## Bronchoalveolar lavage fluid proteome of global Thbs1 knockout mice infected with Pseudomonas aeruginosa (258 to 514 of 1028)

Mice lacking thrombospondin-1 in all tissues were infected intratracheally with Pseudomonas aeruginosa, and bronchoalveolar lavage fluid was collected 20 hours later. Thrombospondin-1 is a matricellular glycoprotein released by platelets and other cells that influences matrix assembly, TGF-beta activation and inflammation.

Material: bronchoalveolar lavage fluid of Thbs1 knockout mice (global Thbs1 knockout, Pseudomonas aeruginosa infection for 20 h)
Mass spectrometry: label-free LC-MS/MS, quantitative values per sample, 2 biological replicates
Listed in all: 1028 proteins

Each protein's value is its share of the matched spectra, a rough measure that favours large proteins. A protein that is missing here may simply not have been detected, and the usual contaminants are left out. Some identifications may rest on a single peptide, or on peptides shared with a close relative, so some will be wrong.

Rac1 (Ras-related C3 botulinum toxin substrate 1): 0.04%; H1-1 (Histone H1.1): 0.04%; B2m (Beta-2-microglobulin): 0.04%; P01638 (Ig kappa chain V-V region L6): 0.04%; Selenop (Selenoprotein P): 0.04%; Pygl (Glycogen phosphorylase, liver form): 0.04%; Tgm2 (Protein-glutamine gamma-glutamyltransferase 2): 0.04%; Icam1 (Intercellular adhesion molecule 1): 0.04%; Hspa4 (Heat shock 70 kDa protein 4): 0.04%; Krt19 (Keratin, type I cytoskeletal 19): 0.04%.
Lmna (Prelamin-A/C): 0.038%; Arpc1b (Actin-related protein 2/3 complex subunit 1B): 0.038%; Lmnb1 (Lamin-B1): 0.038%; Dync1h1 (Cytoplasmic dynein 1 heavy chain 1): 0.038%; Serpinb6 (Serpin B6): 0.038%; Vcp (Transitional endoplasmic reticulum ATPase): 0.038%; Rps27a (Ubiquitin-ribosomal protein eS31 fusion protein): 0.037%; Clca1 (Calcium-activated chloride channel regulator 1): 0.037%; Pla2g7 (Platelet-activating factor acetylhydrolase): 0.037%; C1s1 (Complement C1s-1 subcomponent): 0.037%.
sp.PRDX1.HUMAN.: 0.037%; Inmt (Indolethylamine N-methyltransferase): 0.037%; Anxa11 (Annexin A11): 0.037%; Dstn (Destrin): 0.037%; Capn1 (Calpain-1 catalytic subunit): 0.037%; P4hb (Protein disulfide-isomerase): 0.037%; Idh1 (Isocitrate dehydrogenase [NADP] cytoplasmic): 0.037%; Arpc4 (Actin-related protein 2/3 complex subunit 4): 0.035%; Fasn (Fatty acid synthase): 0.035%; Cd93 (Complement component C1q receptor): 0.035%.
Tcof1 (Treacle protein): 0.034%; Tubb1 (Tubulin beta-1 chain): 0.034%; P18525 (Ig heavy chain V region 5-84): 0.034%; Actr2 (Actin-related protein 2): 0.034%; Jup (Junction plakoglobin): 0.032%; Ddx5 (Probable ATP-dependent RNA helicase DDX5): 0.032%; Pon1 (Serum paraoxonase/arylesterase 1): 0.032%; Ftl1 (Ferritin light chain 1): 0.032%; Tpm3 (Tropomyosin alpha-3 chain): 0.032%; Tmpo (Lamina-associated polypeptide 2, isoforms beta/delta/epsilon/gamma): 0.032%.
Psma4 (Proteasome subunit alpha type-4): 0.032%; Sfn (14-3-3 protein sigma): 0.032%; Cd14 (Monocyte differentiation antigen CD14): 0.032%; H3c2 (Histone H3.2): 0.032%; sp.SPA.STAA8: 0.031%; Igkv5-48 (Immunoglobulin kappa variable 5-48): 0.031%; Plxdc2 (Plexin domain-containing protein 2): 0.031%; Mybbp1a (Myb-binding protein 1A): 0.031%; Tpi1 (Triosephosphate isomerase): 0.031%; Top2a (DNA topoisomerase 2-alpha): 0.031%.
P01747 (Ig heavy chain V region 36-65): 0.031%; Ncl (Nucleolin): 0.031%; Akr1b1 (Aldo-keto reductase family 1 member B1): 0.031%; Pdia3 (Protein disulfide-isomerase A3): 0.031%; Hnrnpa2b1 (Heterogeneous nuclear ribonucleoproteins A2/B1): 0.031%; Gsr (Glutathione reductase, mitochondrial): 0.031%; Cdc42 (Cell division control protein 42 homolog): 0.031%; Itgam (Integrin alpha-M): 0.031%; Mdh1 (Malate dehydrogenase, cytoplasmic): 0.031%; Ehd2 (EH domain-containing protein 2): 0.031%.
Ager (Advanced glycosylation end product-specific receptor): 0.031%; sp.TRFL.HUMAN.: 0.029%; Thbs4 (Thrombospondin-4): 0.029%; Aldh3a1 (Aldehyde dehydrogenase, dimeric NADP-preferring): 0.029%; P01654 (Ig kappa chain V-III region PC 2880/PC 1229): 0.029%; Pgam1 (Phosphoglycerate mutase 1): 0.029%; Apcs (Serum amyloid P-component): 0.029%; Nme1 (Nucleoside diphosphate kinase A): 0.029%; Rnh1 (Ribonuclease inhibitor): 0.029%; Coro1c (Coronin-1C): 0.029%.
Rps6 (Small ribosomal subunit protein eS6): 0.029%; Dars1 (Aspartate--tRNA ligase, cytoplasmic): 0.029%; Eef1g (Elongation factor 1-gamma): 0.029%; P01631 (Ig kappa chain V-II region 26-10): 0.028%; Man1a1 (Mannosyl-oligosaccharide 1,2-alpha-mannosidase IA): 0.028%; Pdcd6ip (Programmed cell death 6-interacting protein): 0.028%; Rnase4 (Ribonuclease 4): 0.028%; Napsa (Napsin-A): 0.028%; Ctsg (Cathepsin G): 0.028%; P01644 (Ig kappa chain V-V region HP R16.7): 0.028%.
Cpne3 (Copine-3): 0.028%; Atp5f1b (ATP synthase F(1) complex catalytic subunit beta, mitochondrial): 0.028%; Lgals3 (Galectin-3): 0.028%; Hspg2 (Basement membrane-specific heparan sulfate proteoglycan core protein): 0.028%; Ywhae (14-3-3 protein epsilon): 0.028%; Lrp1 (Prolow-density lipoprotein receptor-related protein 1): 0.028%; Gstp1 (Glutathione S-transferase P 1): 0.028%; Capn2 (Calpain-2 catalytic subunit): 0.028%; Igkv6-17 (Immunoglobulin kappa chain variable 6-17): 0.026%; Hmgb2 (High mobility group protein B2): 0.026%.
F5 (Coagulation factor V): 0.026%; Lap3 (Cytosol aminopeptidase): 0.026%; Akr1a1 (Aldo-keto reductase family 1 member A1): 0.026%; Arpc2 (Actin-related protein 2/3 complex subunit 2): 0.026%; P01675 (Ig kappa chain V-VI region XRPC 44): 0.026%; Srsf3 (Serine/arginine-rich splicing factor 3): 0.026%; Capzb (F-actin-capping protein subunit beta): 0.026%; Ehd1 (EH domain-containing protein 1): 0.026%; Fcn1 (Ficolin-1): 0.026%; Myl6 (Myosin light polypeptide 6): 0.026%.
Apod (Apolipoprotein D): 0.026%; Eif5a (Eukaryotic translation initiation factor 5A-1): 0.026%; F9 (Coagulation factor IX): 0.026%; Amy2a5 (Pancreatic alpha-amylase 2a5): 0.025%; Rpl35 (Large ribosomal subunit protein uL29): 0.025%; Npm1 (Nucleophosmin): 0.025%; Nop56 (Nucleolar protein 56): 0.025%; Tagln2 (Transgelin-2): 0.025%; Psma6 (Proteasome subunit alpha type-6): 0.025%; Hnrnpu (Heterogeneous nuclear ribonucleoprotein U): 0.025%.
Srrm2 (Serine/arginine repetitive matrix protein 2): 0.025%; Ctss (Cathepsin S): 0.025%; Fbl (rRNA 2'-O-methyltransferase fibrillarin): 0.025%; Gsta4 (Glutathione S-transferase A4): 0.025%; Vasp (Vasodilator-stimulated phosphoprotein): 0.025%; Arpc5 (Actin-related protein 2/3 complex subunit 5): 0.025%; Cst3 (Cystatin-C): 0.025%; Clec3b (Tetranectin): 0.025%; Ctsb (Cathepsin B): 0.025%; Dpysl2 (Dihydropyrimidinase-related protein 2): 0.025%.
Adh7 (All-trans-retinol dehydrogenase [NAD(+)] ADH7): 0.025%; Prtn3 (Myeloblastin): 0.025%; P01666 (Ig kappa chain V-III region PC 7183): 0.025%; Bcam (Basal cell adhesion molecule): 0.025%; Rrbp1 (Ribosome-binding protein 1): 0.025%; H2-D1 (H-2 class I histocompatibility antigen, D-B alpha chain): 0.023%, seen in 1 of 2; Rpl4 (Large ribosomal subunit protein uL4): 0.023%; Igkv9-120 (Immunoglobulin kappa chain variable 9-120): 0.023%; P01750 (Ig heavy chain V region 102): 0.023%; Spp2 (Secreted phosphoprotein 24): 0.023%.
Capza2 (F-actin-capping protein subunit alpha-2): 0.023%; Acin1 (Apoptotic chromatin condensation inducer in the nucleus): 0.023%; Rhoa (Transforming protein RhoA): 0.023%; Cndp2 (Cytosolic non-specific dipeptidase): 0.023%; Psma1 (Proteasome subunit alpha type-1): 0.023%; Calr (Calreticulin): 0.022%; Tgfbi (Transforming growth factor-beta-induced protein ig-h3): 0.022%; Hnrnpm (Heterogeneous nuclear ribonucleoprotein M): 0.022%; Gda (Guanine deaminase): 0.022%; Lamp2 (Lysosome-associated membrane glycoprotein 2): 0.022%.
Cpq (Carboxypeptidase Q): 0.022%; Lbp (Lipopolysaccharide-binding protein): 0.021%; Gdi1 (Rab GDP dissociation inhibitor alpha): 0.021%; Psma7 (Proteasome subunit alpha type-7): 0.021%; Hnrnpl (Heterogeneous nuclear ribonucleoprotein L): 0.021%; Prdx5 (Peroxiredoxin-5, mitochondrial): 0.021%; Pygb (Glycogen phosphorylase, brain form): 0.021%; Flt4 (Vascular endothelial growth factor receptor 3): 0.021%; Rps2 (Small ribosomal subunit protein uS5): 0.021%; Rpl7a (Large ribosomal subunit protein eL8): 0.021%.
App (Amyloid-beta precursor protein): 0.021%; Ptpn6 (Tyrosine-protein phosphatase non-receptor type 6): 0.021%; Ahcy (Adenosylhomocysteinase): 0.021%; Hk3 (Hexokinase-3): 0.021%; Fermt3 (Fermitin family homolog 3): 0.02%; Serpina7 (Thyroxine-binding globulin): 0.02%; Cfl1 (Cofilin-1): 0.02%; Gp1ba (Platelet glycoprotein Ib alpha chain): 0.02%; Aldh9a1 (4-trimethylaminobutyraldehyde dehydrogenase): 0.02%; Ncam1 (Neural cell adhesion molecule 1): 0.02%.
Psmb1 (Proteasome subunit beta type-1): 0.02%; Spon1 (Spondin-1): 0.02%; Cyrib (CYFIP-related Rac1 interactor B): 0.02%; Cct8 (T-complex protein 1 subunit theta): 0.02%; Ran (GTP-binding nuclear protein Ran): 0.02%; Ecm1 (Extracellular matrix protein 1): 0.02%; Kpnb1 (Importin subunit beta-1): 0.02%; Eno3 (Beta-enolase): 0.02%; Cdh5 (Cadherin-5): 0.02%; Lyz1 (Lysozyme C-1): 0.02%.
Itgb2 (Integrin beta-2): 0.02%; Rdx (Radixin): 0.02%, seen in 1 of 2; Tubb6 (Tubulin beta-6 chain): 0.018%, seen in 1 of 2; Dsp (Desmoplakin): 0.018%; Rhog (Rho-related GTP-binding protein RhoG): 0.018%; Atad2 (ATPase family AAA domain-containing protein 2): 0.018%; Rsl1d1 (Ribosomal L1 domain-containing protein 1): 0.018%; Pi16 (Peptidase inhibitor 16): 0.018%; Ctbs (Di-N-acetylchitobiase): 0.018%; Serbp1 (SERPINE1 mRNA-binding protein 1): 0.018%.
Rps14 (Small ribosomal subunit protein uS11): 0.018%; Ddx3x (ATP-dependent RNA helicase DDX3X): 0.018%; Nop58 (Nucleolar protein 58): 0.018%; Apom (Apolipoprotein M): 0.018%; Hnrnpk (Heterogeneous nuclear ribonucleoprotein K): 0.018%; Gprc5a (Retinoic acid-induced protein 3): 0.018%; C1qb (Complement C1q subcomponent subunit B): 0.018%; P01806 (Ig heavy chain V region 441): 0.018%; Rab1a (Ras-related protein Rab-1A): 0.018%; Pcbp1 (Poly(rC)-binding protein 1): 0.018%.
Capns1 (Calpain small subunit 1): 0.018%; P01647 (Ig kappa chain V-V region HP 124E1): 0.018%; Got1 (Aspartate aminotransferase, cytoplasmic): 0.018%; Ptk7 (Inactive tyrosine-protein kinase 7): 0.018%; Cct4 (T-complex protein 1 subunit delta): 0.018%; Niban1 (Protein Niban 1): 0.018%; Capza1 (F-actin-capping protein subunit alpha-1): 0.018%; Vcam1 (Vascular cell adhesion protein 1): 0.018%; Iglc3 (Ig lambda-3 chain C region): 0.018%; Obp1b (Odorant-binding protein 1b): 0.018%.
Rpl23a (Large ribosomal subunit protein uL23): 0.018%; Arpc3 (Actin-related protein 2/3 complex subunit 3): 0.018%; P01630 (Ig kappa chain V-II region 7S34.1): 0.018%; Krt20 (Keratin, type I cytoskeletal 20): 0.018%; Macroh2a1 (Core histone macro-H2A.1): 0.018%; Sftpb (Pulmonary surfactant-associated protein B): 0.018%; Vdac1 (Non-selective voltage-gated ion channel VDAC1): 0.018%; Atp6v1a (V-type proton ATPase catalytic subunit A): 0.018%; Tppp3 (Tubulin polymerization-promoting protein family member 3): 0.018%; Glod4 (Glyoxalase domain-containing protein 4): 0.018%.
Pabpc1 (Polyadenylate-binding protein 1): 0.018%; Rap1a (Ras-related protein Rap-1A): 0.018%; Acly (ATP-citrate synthase): 0.018%; P01660 (Ig kappa chain V-III region PC 3741/TEPC 111): 0.017%; Cela1 (Chymotrypsin-like elastase family member 1): 0.017%; Rps8 (Small ribosomal subunit protein eS8): 0.017%; Anp32a (Acidic leucine-rich nuclear phosphoprotein 32 family member A): 0.017%; Npepps (Puromycin-sensitive aminopeptidase): 0.017%; Ccl9 (C-C motif chemokine 9): 0.017%; Cct5 (T-complex protein 1 subunit epsilon): 0.017%.
Por (NADPH--cytochrome P450 reductase): 0.017%; Xdh (Xanthine dehydrogenase/oxidase): 0.017%; Clic1 (Chloride intracellular channel protein 1): 0.017%; Smc1b (Structural maintenance of chromosomes protein 1B): 0.017%; Gsta3 (Glutathione S-transferase A3): 0.017%; Samhd1 (Deoxynucleoside triphosphate triphosphohydrolase SAMHD1): 0.017%; Lpl (Lipoprotein lipase): 0.017%; Bche (Cholinesterase): 0.017%; Mrc2 (C-type mannose receptor 2): 0.017%; Prep (Prolyl endopeptidase): 0.017%.
P03977 (Ig kappa chain V-III region 50S10.1): 0.017%; S100a8 (Protein S100-A8): 0.017%; Vwf (von Willebrand factor): 0.017%; Slc4a1 (Band 3 anion transport protein): 0.017%; Sorl1 (Sortilin-related receptor): 0.017%; Cand1 (Cullin-associated NEDD8-dissociated protein 1): 0.017%; Rab35 (Ras-related protein Rab-35): 0.017%; Gpd1l (Glycerol-3-phosphate dehydrogenase 1-like protein): 0.017%; Cenpv (Centromere protein V): 0.017%; Vps35 (Vacuolar protein sorting-associated protein 35): 0.015%.
Txn (Thioredoxin): 0.015%; H2az2 (Histone H2A.V): 0.015%; Ncf2 (Neutrophil cytosol factor 2): 0.015%; Npc2 (NPC intracellular cholesterol transporter 2): 0.015%; Eif4a1 (Eukaryotic initiation factor 4A-I): 0.015%; Umod (Uromodulin): 0.015%; Mdh2 (Malate dehydrogenase, mitochondrial): 0.015%; Ppp2r1a (Serine/threonine-protein phosphatase 2A 65 kDa regulatory subunit A alpha isoform): 0.015%; Rps4x (Small ribosomal subunit protein eS4): 0.015%; Ctsz (Cathepsin Z): 0.015%.
Blvrb (Flavin reductase (NADPH)): 0.015%; Nt5e (5'-nucleotidase): 0.015%; Hnrnpa3 (Heterogeneous nuclear ribonucleoprotein A3): 0.015%; sp.HBA.HUMAN.: 0.015%; Anpep (Aminopeptidase N): 0.015%; Stip1 (Stress-induced-phosphoprotein 1): 0.015%; Rab14 (Ras-related protein Rab-14): 0.015%.